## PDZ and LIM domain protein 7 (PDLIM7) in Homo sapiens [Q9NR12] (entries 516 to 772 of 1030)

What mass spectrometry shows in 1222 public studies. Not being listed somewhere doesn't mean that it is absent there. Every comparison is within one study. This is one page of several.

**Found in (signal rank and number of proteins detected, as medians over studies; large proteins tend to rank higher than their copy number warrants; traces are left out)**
- high-grade glioma	#2000 of 4600 (1 study)
- brainstem organoids	#1600 of 3000 (1 study)
- Burkitt lymphoma tumor	#2000 of 4900 (1 study)
- NCI-H2030 cells	#2200 of 5600 (2 studies, 2100 to 2300)
- Huh7 cells (Homo sapiens with Zika virus)	#1200 of 1800 (1 study)
- PLB-985 cells	#2300 of 5900 (1 study)
- monocyte-derived mature dendritic cells (Homo sapiens with Human alphaherpesvirus 2)	#1800 of 3900 (1 study)
- MOLM-13 cells	#2300 of 5800 (3 studies, 2200 to 2300)
- skull	#2100 of 5100 (1 study)
- A549-ACE2 cells (Homo sapiens with Severe acute respiratory syndrome coronavirus 2)	#2300 of 5700 (3 studies, 2100 to 2300)
- 2102Ep cells	#1700 of 3200 (1 study)
- HEK293 cells	#2500 of 7100 (32 studies, middle half 2200 to 2900)
- monocyte-derived mature dendritic cells	#1900 of 3900 (1 study)
- epidermis of skin equivalent	#1800 of 3700 (1 study)
- medulloblastoma	#2600 of 7700 (2 studies, 2300 to 3000)
- neural progenitor cells	#2600 of 7500 (2 studies, 850 to 4400)
- KYSE-270 cells	#2700 of 8300 (1 study)
- ascending colon	#1400 of 2300 (1 study)
- 293T cells (Homo sapiens with Severe acute respiratory syndrome coronavirus 2)	#2600 of 7600 (1 study)
- 293T cells	#2600 of 7600 (1 study)
- Huh7 cells (Homo sapiens with SARS coronavirus)	#2400 of 6500 (1 study)
- Caco-2 cells	#2500 of 6800 (3 studies, 180 to 2900)
- lymph node	#1400 of 2000 (1 study)
- pancreatic islets	#2100 of 4700 (3 studies, 1800 to 2800)
- jejunal mucosa	#2500 of 6400 (1 study)
- enteroids	#2500 of 6300 (1 study)
- monocyte-derived macrophages	#2400 of 5800 (5 studies, 1500 to 2800)
- leukemic stem/progenitor cells	#2800 of 7800 (1 study)
- HEK293T cells (Homo sapiens with Severe acute respiratory syndrome coronavirus 2)	#2300 of 5200 (1 study)
- A549-ACE2 cells	#2400 of 5700 (3 studies, 2200 to 2400)
- QBI-293 cells	#2600 of 7000 (1 study)
- skin organoid epidermis	#2600 of 7100 (1 study)
- PC-3 and PC-3M cells	#1600 of 2600 (1 study)
- SK-HEP-1 cells	#1900 of 3600 (1 study)
- HepG2 cells	#2500 of 6400 (18 studies, middle half 2100 to 2800)
- trophoblast stem cells	#2300 of 5200 (2 studies, 1800 to 2800)
- HGEK-16 gingival keratinocytes (Homo sapiens with Aggregatibacter aphrophilus with Aggregatibacter actinomycetemcomitans)	#1800 of 3300 (1 study)
- LP-1 cells	#2900 of 8100 (1 study)
- NUGC-4 cells	#1500 of 2300 (1 study)
- Huh-7 Lunet cells	#1600 of 2700 (1 study)
- BT-474 cells	#2400 of 5800 (4 studies, 1800 to 2900)
- A549-ACE2 cells (Homo sapiens with Severe acute respiratory syndrome-related coronavirus)	#2400 of 5700 (1 study)
- CD34+ hematopoietic stem/progenitor cells	#2700 of 7000 (1 study)
- heart left ventricle	#2100 of 4300 (4 studies, 1200 to 3600)
- A549 cells (Homo sapiens with Influenza A virus)	#2700 of 7100 (4 studies, 1600 to 3100)
- right atrial appendage	#2000 of 3900 (1 study)
- HEK293 Flp-In cells	#3000 of 8400 (1 study)
- glioblastoma tumor	#1800 of 3100 (1 study)
- SW620 cells	#2700 of 6800 (3 studies, 2400 to 3100)
- sputum	#1700 of 2600 (1 study)
- DLD-1 cells	#2100 of 4200 (8 studies, middle half 1800 to 2400)
- AML cells	#2500 of 5800 (4 studies, 1700 to 3800)
- ES-2 cells	#2300 of 4800 (1 study)
- NB1 cells	#3000 of 8300 (2 studies, 2000 to 4000)
- medulloblastoma tumor	#3000 of 8300 (1 study)
- 22Rv1 cells	#2500 of 5500 (4 studies, 1800 to 3000)
- small airway	#1700 of 2600 (1 study)
- LS174T cells	#2600 of 6000 (1 study)
- SF188 cells	#1800 of 2800 (1 study)
- U937 cells	#2600 of 5800 (5 studies, 2200 to 3300)
- K029A cells	#2700 of 6600 (1 study)
- RMG-1 cells	#1700 of 2500 (1 study)
- Caco-2 cells (Homo sapiens with Severe acute respiratory syndrome coronavirus 2)	#2400 of 5100 (4 studies, 1700 to 2700)
- MDA-MB-415 cells	#2200 of 4000 (1 study)
- vertebra bone marrow	#2500 of 5400 (1 study)
- HEK293T cells	#2600 of 5800 (34 studies, middle half 1800 to 3000)
- bronchoalveolar lavage fluid	#2300 of 4600 (1 study)
- H1944 cells	#1800 of 2700 (1 study)
- exocrine pancreas	#2800 of 6700 (1 study)
- MM6 cells	#2600 of 5900 (1 study)
- SEM cells	#3100 of 8100 (1 study)
- SW48 cells	#2000 of 3400 (1 study)
- pheochromocytoma cells	#2100 of 3600 (1 study)
- vertebra	#2600 of 5700 (1 study)
- left ventricle myocardium	#1800 of 2800 (1 study)
- iPSC-derived cardiomyocytes	#2700 of 6100 (6 studies, 150 to 4200)
- cerebral organoids	#2800 of 6500 (6 studies, 2300 to 4300)
- myocardium	#2700 of 6000 (1 study)
- UPMM2 cells	#2000 of 3000 (1 study)
- mature monocyte-derived dendritic cells	#2200 of 3800 (1 study)
- prostate cancer cells	#3000 of 7100 (3 studies, 460 to 3500)
- iPSC-derived neurons	#3000 of 6900 (3 studies, 1900 to 4800)
- HSC-6 cells	#2100 of 3200 (1 study)
- craniopharyngioma	#2200 of 3600 (1 study)
- pelvis	#2700 of 5400 (1 study)
- OCI-AML5 cells	#2800 of 5900 (1 study)
- differentiated neurons	#2100 of 3200 (1 study)
- Flp-In 293 cells	#3200 of 7700 (1 study)
- KG-1 cells	#2900 of 6000 (1 study)
- iPSC-derived podocytes	#2200 of 3400 (1 study)
- UPMM3 cells	#2100 of 3200 (1 study)
- LNCaP AI cells	#3200 of 6700 (1 study)
- JeKo-1 cells	#2900 of 5500 (1 study)
- HT-29 cells	#3600 of 8300 (4 studies, 520 to 4500)
- HCCLM3 cells	#3000 of 5800 (1 study)
- adipocytes	#2400 of 3700 (2 studies, 2100 to 2700)
- Ewing sarcoma xenograft tumors (Homo sapiens with Mus musculus)	#2900 of 5600 (1 study)
- iPSC-derived midbrain dopaminergic neurons	#3200 of 6800 (2 studies, 1700 to 4800)
- Kasumi-1 cells	#3000 of 5900 (1 study)
- CHME3 cells	#2400 of 3800 (1 study)
- peripheral blood leukemia cells	#3000 of 5700 (2 studies, 2700 to 3300)
- OCI-AML2 cells	#3100 of 6100 (1 study)
- OCI-Ly1 cells	#3600 of 7900 (1 study)
- PL-21 cells	#3000 of 5700 (1 study)
- liver	#2800 of 4800 (12 studies, middle half 2100 to 3300)
- low-grade serous ovarian cancer cells	#2300 of 3400 (1 study)
- stem cell-derived cardiomyocyte aggregates	#2500 of 4000 (1 study)
- intestinal epithelial cell monolayers	#3000 of 5500 (1 study)
- peripheral blood leukocytes	#2600 of 4100 (1 study)
- SK-N-BE(2) cells	#3300 of 6600 (2 studies, 2900 to 3600)
- ChiPS4 cells	#2500 of 3900 (1 study)
- Mono-Mac-6 cells	#3200 of 6000 (1 study)
- intermediate monocytes	#2600 of 4100 (1 study)
- trophectoderm-like cells	#3800 of 8600 (1 study)
- iPSC-derived cardiomyocyte differentiation culture	#2700 of 4400 (1 study)
- JJN-3 cells	#3800 of 8400 (1 study)
- RPMI 8226 cells	#2900 of 4900 (1 study)
- transplanted colon organoids	#2800 of 4700 (1 study)
- pancreas	#3300 of 6300 (2 studies, 2600 to 4100)
- iPSC-derived retinal pigment epithelium	#3700 of 7600 (1 study)
- OV231 cells	#3600 of 7200 (1 study)
- Jurkat cells	#3600 of 7100 (10 studies, middle half 2700 to 4300)
- SK-MEL-239 cells	#2900 of 4700 (1 study)
- SET-2 cells	#3300 of 5900 (1 study)
- acute myeloid leukemia cells	#2900 of 4300 (1 study)
- T cells	#3100 of 4900 (2 studies, 2500 to 3600)
- T47D cells	#3200 of 5300 (4 studies, 2200 to 4200)
- CD4+ T cells	#3900 of 7700 (2 studies, 2900 to 4900)
- MUTZ-3 cells	#2900 of 4200 (1 study)
- cervical squamous cell carcinoma cells	#3600 of 6300 (1 study)
- KM12C cells	#3700 of 6800 (1 study)
- iPSC-derived microglia	#3700 of 6700 (2 studies, 3200 to 4200)
- ML-2 cells	#3500 of 5800 (1 study)
- TT cells	#4100 of 8100 (1 study)
- GSC456 glioblastoma stem cells	#3800 of 7000 (1 study)
- jejunal enteroids	#3800 of 6700 (1 study)
- KBM-7 cells	#4000 of 7500 (1 study)
- KM12SM cells	#3800 of 6700 (1 study)
- T-REx-293 cells	#3900 of 7100 (2 studies, 3200 to 4600)
- OPM-2 cells	#4200 of 8100 (1 study)
- GP2d cells	#3700 of 6200 (1 study)
- midbrain organoids	#3700 of 6300 (1 study)
- LNCaP cells	#3900 of 6600 (3 studies, 3200 to 4300)
- mobilized peripheral blood CD34+ cells	#4400 of 8300 (1 study)
- KM12L4a cells	#3700 of 5600 (1 study)
- EOL-1 cells	#3700 of 5900 (1 study)
- SK-N-BE(2) cells (Homo sapiens with Human alphaherpesvirus 3)	#3700 of 5600 (1 study)
- SW1463 cells	#4600 of 8600 (1 study)
- Ramos cells	#4000 of 6600 (3 studies, 3100 to 4300)
- AML blasts	#3800 of 5800 (2 studies, 3400 to 4300)
- CD8+ CAR-T cells	#4100 of 6400 (1 study)
- NCI-H929 cells	#4800 of 8500 (1 study)
- HMy2.C1R cells	#4600 of 7700 (1 study)
- colorectal cancer organoids	#4200 of 6300 (2 studies, 4100 to 4300)
- induced neurons	#4300 of 6400 (3 studies, 2000 to 5000)
- prefrontal cortex	#5100 of 8500 (1 study)
- prostate cancer organoids	#4700 of 7100 (1 study)
- colon organoids	#4900 of 7500 (1 study)
- COR-L24 cells	#5600 of 8500 (1 study)
- iPSC-derived neural cells	#5700 of 8300 (1 study)

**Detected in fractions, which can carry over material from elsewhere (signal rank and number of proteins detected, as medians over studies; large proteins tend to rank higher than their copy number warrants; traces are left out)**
- aorta, heparin cation exchange peak	#72 of 1900 (1 study)
- aorta, whole extract	#84 of 1200 (1 study)
- blood serum, peptide fraction	#29 of 140 (1 study)
- aorta, anion exchange late peak	#88 of 1200 (1 study)
- engineered vascular tissue, ECM-enriched extract (guanidine)	#280 of 7800 (1 study)
- podocytes, integrin adhesion complexes	#59 of 320 (1 study)
- aorta, anion exchange early peak	#120 of 1200 (1 study)
- IMR-90 cells, insoluble fraction	#300 of 7300 (1 study)
- iPSC-derived cardiac fibroblast matrix, decellularized extracellular matrix	#270 of 5700 (1 study)
- cerebral cortex, microvessels	#290 of 6100 (1 study)
- fibroblasts, nucleus (Homo sapiens with Murine respirovirus)	#330 of 6600 (1 study)
- fibroblasts, nucleus	#350 of 6600 (1 study)
- U2OS cells, microtubule-enriched residue	#240 of 2800 (1 study)
- MDA-MB-231 cells, nucleus	#360 of 4600 (1 study)
- glioblastoma cells, mitochondria-associated membranes	#470 of 7500 (1 study)
- RPE1 cells, chromatin	#370 of 4600 (1 study)
- foreskin fibroblasts, cytoplasm	#430 of 5900 (1 study)
- engineered vascular tissue, soluble extract	#540 of 8100 (1 study)
- coronary artery endothelial cells, nucleus	#210 of 1200 (1 study)
- RPE1 cells, DNA-protein cross-links	#320 of 2200 (1 study)
- stomach, ultrafiltrate below 10 kDa	#320 of 1700 (1 study)
- placenta, extracellular matrix	#260 of 1100 (1 study)
- BEAS-2B cells, nucleus	#490 of 3600 (1 study)
- cancer-associated myofibroblasts, culture medium	#270 of 1000 (1 study)
- trophectoderm stem cells, nanovesicles	#400 of 2100 (1 study)
- iPSC-derived astrocytes, extracellular vesicles	#560 of 3600 (1 study)
- pancreatic stellate cells, cell surface	#390 of 1800 (1 study)
- platelets, secretome	#420 of 1900 (1 study)
- fibroblasts, organelles (Homo sapiens with Murine respirovirus)	#790 of 6700 (1 study)
- fibroblasts, organelles	#800 of 6700 (1 study)
- fibroblasts, cytosol (Homo sapiens with Murine respirovirus)	#780 of 5900 (1 study)
- blood plasma, extracellular vesicles	#530 of 2700 (2 studies, 310 to 750)
- U2OS cells, nucleus	#500 of 2300 (2 studies, 270 to 720)
- iPSC-derived astrocytes, extracellular vesicles (Homo sapiens with JC polyomavirus)	#640 of 3600 (1 study)
- MIA PaCa-2 cells, cell surface	#390 of 1300 (1 study)
- fibroblasts, cytosol	#840 of 6100 (1 study)
- cancer-associated fibroblasts, culture medium	#690 of 4100 (1 study)
- Huh7 cells, nucleus	#750 of 4200 (1 study)
- virions (Human betaherpesvirus 5 with Homo sapiens)	#550 of 2300 (2 studies, 480 to 630)
- myotubes, culture medium	#590 of 2500 (1 study)
- mesenchymal stromal cells, extracellular vesicles	#570 of 2200 (1 study)
- virions (Zaire ebolavirus with Homo sapiens)	#710 of 3300 (1 study)
- MDA-MB-231 cells, membranes	#850 of 4300 (1 study)
- HUVEC, culture medium	#740 of 3100 (1 study)
- pancreatic cancer cell lines, cell surface	#810 of 3600 (1 study)
- H1299 cells, nuclear inclusions	#820 of 3300 (1 study)
- TOM-1 cells, cell surface	#690 of 2300 (1 study)
- HCT116 cells, membranes	#920 of 3800 (1 study)
- NCI-H358 cells in decellularized lung scaffold, extracellular matrix extract (Homo sapiens with Rattus norvegicus)	#880 of 3000 (1 study)
- A549 cells, early endosomes (Homo sapiens with Influenza A virus)	#1400 of 7400 (1 study)
- IMR-90 cells, soluble fraction	#1400 of 7100 (1 study)
- angular gyrus, sarkosyl-insoluble fraction	#1500 of 7500 (1 study)
- HEK293T cells, REEP5-positive ER membrane vesicles	#1100 of 3700 (1 study)
- foreskin fibroblasts, nucleus	#1300 of 4500 (1 study)
- pancreatic cancer cell lines, culture medium	#1200 of 4100 (1 study)
- naive pluripotent stem cells, chromatin	#1400 of 5600 (1 study)
- A549 cells, late endosomes (Homo sapiens with Influenza A virus)	#1700 of 7200 (1 study)
- LS1034 cells, culture medium	#1600 of 5700 (1 study)
- Huh7 cells, cytoplasm	#1600 of 5700 (1 study)

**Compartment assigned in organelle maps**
- dense cytosol	MRC-5 cells, fibroblasts
- nucleus (UniProt gives cytoplasm and cytoskeleton)	U2OS cells, NCI-H1568 cells, NCI-H1975 cells, NCI-H2009 cells, SGBS preadipocytes

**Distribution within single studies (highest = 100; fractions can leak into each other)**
- thyroid cancer cells 100, kidney cancer cell lines 98, ovary cancer cell lines 72, biliary tract cancer cell lines 59, down to prostate cancer cell lines 14
- HCC1143 cells 100, MDA-MB-157 cells 63, BT-20 cells 62, CAL-51 cells 59, down to T47D cells 22
- MDA-MB-231 cells 100, BT-549 cells 60, MDA-MB-468 cells 57, HCC1937 cells 55, down to HCC2157 cells 29
- hepatic stellate cells 100, liver sinusoidal endothelial cells 21, Kupffer cells 1
- foreskin fibroblasts 100, embryoid bodies 39, induced pluripotent stem cells 22
- RKO cells 100, induced pluripotent stem cells 77, HT-29 cells 37
- foreskin fibroblasts 100, embryoid bodies 57, embryonic stem cells 42
- foreskin fibroblasts 100, embryoid bodies 43, embryonic stem cells 43
- Caki-2 cells 100, ECRF24 cells 90, A-498 cells 75, ACHN cells 57, down to Caki-1 cells 46
- TOM-1 cells cell surface 100, BEL-1 cells cell surface 29, SUP-B15 cells cell surface 28, RS4;11 cells cell surface 20, down to BV-173 cells cell surface 12
- UT-7 cells 100, OCI-AML3 cells 67, THP-1 cells 45, SKM-1 cells 44, down to KG-1a cells 3
- RPMI-7951 cells 100, A375 cells 61, SK-MEL-3 cells 45, SH-4 cells 43, down to G-361 cells 25
- COG-LL-355h cells 100, REH cells 88, SUP-B15 cells 77, MHH-CALL-4 cells 70, down to BE-13 cells 24
- SU.86.86 cells 100, KYSE-270 cells 25, TT cells 11, COR-L24 cells 5
- foreskin fibroblasts 100, 2102Ep cells 18, embryonic stem cells 8
- fibroblastic foci 100, mature scar 26, lung alveoli 16
- HFE cells 100, MKN cells 25, NUGC cells 16
- iPSC-derived endothelial cells 100, HUVEC 64, induced pluripotent stem cells 5
- fractions of trophectoderm stem cells: whole 100, nanovesicles 90, extracellular vesicles 21
- CAL-33 cells 100, SK-N-AS cells 54, HEK293T cells 36, Jurkat cells 13
- white adipose tissue 100, stromal vascular fraction 88, adipocytes 31
- RPE1 cells 100, U2OS cells 45, HCT116 cells 22, HEK293T cells 9
- SNU-182 cells 100, HLF cells 43, SNU-387 cells 33, PH5CH hepatocytes 27, down to HuH-1 cells 4
- SK-MEL-147 cells 100, LPS141 cells 75, BLM cells 57, NCI-H1975 cells 53, down to Jurkat cells 6
- cancer-associated fibroblasts culture medium 100, pancreatic cancer cell lines culture medium 60, lung cancer cell lines culture medium 48, colorectal cancer cell lines culture medium 45
- SW1990 cells 100, Panc 10.05 cells 54, AsPC-1 cells 50, HPAC cells 35, down to PANC-1 cells 13
- GAMG cells 100, U2OS cells 79, A549 cells 56, MCF7 cells 31, down to LNCaP cells 2
- SNU-182 cells 100, HLF cells 43, SNU-387 cells 33, PH5CH cells 26, down to HuH-1 cells 4
- NCI-H1975 cells culture medium 100, NCI-H23 cells culture medium 45, NCI-H1437 cells culture medium 35
- NLF cells 100, SH-SY5Y cells 68, NBL-S cells 43
- GIN28 cells membranes 100, astrocytes membranes 95, GIN8 cells membranes 87, GIN31 cells membranes 40
- pancreatic stellate cells 100, PANC-1 and stellate cell co-culture 29, PANC-1 cells 14
- pancreatic stellate cells 100, PANC-1 and stellate cell co-culture 23, PANC-1 cells 12
- KURAMOCHI cells 100, SK-OV-3 cells 73, CaOV3 cells 40, JHOC-5 cells 30, down to ES-2 cells 9
- gastric tumor stroma 100, gastric tumor tissue immune cells 6, gastric tumor tissue 5
- fractions of neural stem cells: nucleus 100, whole 49, cytosol 37